## LCAT (Lecithin-cholesterol acyltransferase), Bos taurus [Q2KIW4]

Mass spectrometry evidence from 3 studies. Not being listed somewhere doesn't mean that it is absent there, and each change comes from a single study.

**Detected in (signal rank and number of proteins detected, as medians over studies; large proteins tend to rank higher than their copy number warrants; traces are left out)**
vitreous humor; #420 of 1200 (1 study)
embryo; #1100 of 1700 (1 study)

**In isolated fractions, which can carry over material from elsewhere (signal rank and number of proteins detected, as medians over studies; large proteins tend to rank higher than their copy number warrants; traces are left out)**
blood serum, filter-retained particles; #43 of 1100 (1 study)
vitreous humor, extracellular vesicles; #250 of 970 (1 study)